gua1 Inosine-5'-monophosphate dehydrogenase, Schizosaccharomyces pombe

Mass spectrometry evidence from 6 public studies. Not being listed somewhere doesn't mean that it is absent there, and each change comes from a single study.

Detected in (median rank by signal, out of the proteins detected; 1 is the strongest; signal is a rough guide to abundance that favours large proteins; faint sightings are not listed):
  cultured cells — rank 130 of 1800 (4 studies, 110 to 300)

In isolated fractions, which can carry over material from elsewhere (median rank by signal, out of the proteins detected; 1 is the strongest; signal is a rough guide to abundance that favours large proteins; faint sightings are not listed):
  cultured cells, culture medium — rank 100 of 2800 (1 study)

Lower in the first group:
  Schizosaccharomyces pombe whole-cell lysates; phosphate-free medium for 4 h vs before starvation: 1.4×
  Schizosaccharomyces pombe whole-cell lysates; phosphate-free medium for 8 h vs before starvation: 1.5×
  Schizosaccharomyces pombe whole-cell lysates; phosphate-free medium for 12 h vs before starvation: 1.5×
  Schizosaccharomyces pombe whole-cell lysates; phosphate-free medium for 24 h vs before starvation: 1.7×